**Aspartate aminotransferase (LOC100273311) in Zea mays**

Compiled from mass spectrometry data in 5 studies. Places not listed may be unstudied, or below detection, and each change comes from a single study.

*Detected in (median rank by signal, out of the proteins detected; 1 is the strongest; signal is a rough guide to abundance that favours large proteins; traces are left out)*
• root (Zea mays with Herbaspirillum seropedicae) [no. 120 of 1000 (1 study)]
• root [no. 160 of 1000 (3 studies, 110 to 300)]
• embryo [no. 210 of 1700 (1 study)]
• callus [no. 280 of 1400 (1 study)]
• leaf [no. 470 of 1500 (1 study)]

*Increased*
• mature embryo vs immature embryo, in mature zygotic embryos of maize Tuxpeño VS-535 vs immature zygotic embryos of maize Tuxpeño VS-535: 2.1× (n=3)
• PEG osmotic stress vs control in tolerant line, in leaves of popcorn maize seedlings of the osmotic-tolerant inbred line 1824-2: 2.2× (n=3)
• PEG osmotic stress vs control in sensitive line, in leaves of popcorn maize seedlings of the osmotic-sensitive inbred line 1877-3: 2.7× (n=3)

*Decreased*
• callus induced from mature embryo (one month) vs mature embryo, in callus induced in culture from mature zygotic embryos of maize Tuxpeño VS-535 vs mature zygotic embryos of maize Tuxpeño VS-535: 2.3× (n=3)